## Polar metabolites in raw bicolor corn (Zea mays) kernels by negative-mode HILIC LC-MS

Bicolor corn from grocery stores was prepared as eaten, and the edible kernels were freeze-dried and ground. Polar metabolites were then profiled by HILIC mass spectrometry in negative ion mode. The study was part of a broader catalogue of the chemistry of common plant foods.

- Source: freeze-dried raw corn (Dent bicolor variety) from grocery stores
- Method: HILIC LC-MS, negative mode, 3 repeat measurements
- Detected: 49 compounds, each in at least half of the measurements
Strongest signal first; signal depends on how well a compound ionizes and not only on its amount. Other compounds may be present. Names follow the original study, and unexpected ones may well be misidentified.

- Malic acid
- Sucrose
- Glucose
- Succinic acid
- Threonic acid
- Fumaric acid
- Malonic acid
- Glyceric acid
- Ribonic acid
- Sedoheptulose
- Erythritol
- Arabonic acid or Xylonic acid
- Allantoin
- 3-Hydroxy-3-methylglutaric acid
- 2,3-Dihydroxy-2-methylbutyric acid
- 2,4-Dihydroxybutyric acid
- Glucose 6-phosphate
- Ribose
- Gulonic acid (tentative)
- 2,6-Dihydroxybenzoic acid
- Glucuronic acid
- Uracil
- Glucosamine 6-phosphate
- Methylsuccinic acid
- Glutaric acid
- Arabitol or Xylitol
- 3-Deoxy-D-manno-octulosonic acid
- 4-Pyridoxic acid
- 2-Hydroxyadipic acid
- Guanosine
- Orotic acid
- Arabinose
- Maleic acid
- UMP
- UDP-glucose
- Ribitol
- 3-Methyl-2-oxobutanoic acid
- Galactose 1-phosphate
- Phosphoenolpyruvic acid
- 2-Hydroxybehenic acid
- Linoleoyl ethanolamide
- UDP-galactose
- Ribulose or Xylulose
- 4-Hydroxybutyric acid
- Inositol 1-phosphate
- 3-Hydroxyisobutyric acid
- 3-Methylglutaric acid or 2-Methylglutaric acid
- N-Acetylglucosamine 6-phosphate
- 3-Methylglutaconic acid

Malic acid leads, followed by sucrose and glucose, which are the main soluble sugars in fresh corn kernels. Succinic and fumaric acid, intermediates of the citric acid cycle, are also prominent, and nucleotide sugars such as UDP-glucose are detected at low levels.